recA Protein RecA in Streptomyces albus

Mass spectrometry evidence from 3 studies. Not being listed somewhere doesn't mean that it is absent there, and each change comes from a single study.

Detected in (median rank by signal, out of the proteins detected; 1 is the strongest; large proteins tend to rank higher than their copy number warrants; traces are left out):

  cultured cells | no. 360 of 1700 (3 studies, 85 to 580)

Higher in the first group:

  Streptomyces albus cultures grown in test tubes for 1 day; 1 copy of CYP119 vs control strain without CYP119: 4.3× (n=6)
  Streptomyces albus cultures grown in test tubes for 1 day; 3 copies of CYP119 vs control strain without CYP119: 4× (n=6)